TGGT1_286420A (Elongation factor 1-alpha) in Toxoplasma gondii

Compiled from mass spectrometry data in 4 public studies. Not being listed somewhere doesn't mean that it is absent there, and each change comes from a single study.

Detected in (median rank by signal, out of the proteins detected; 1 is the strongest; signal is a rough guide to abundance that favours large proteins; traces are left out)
  tachyzoites — rank 1 of 3200 (2 studies)

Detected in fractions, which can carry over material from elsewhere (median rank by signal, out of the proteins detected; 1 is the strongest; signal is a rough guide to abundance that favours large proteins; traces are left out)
  tachyzoites, exosomes — rank 7 of 320 (1 study)
  tachyzoites, cytoskeleton — rank 29 of 980 (1 study)
  tachyzoites, secreted proteins — rank 26 of 610 (1 study)
  tachyzoites, vesicle-depleted supernatant — rank 35 of 510 (1 study)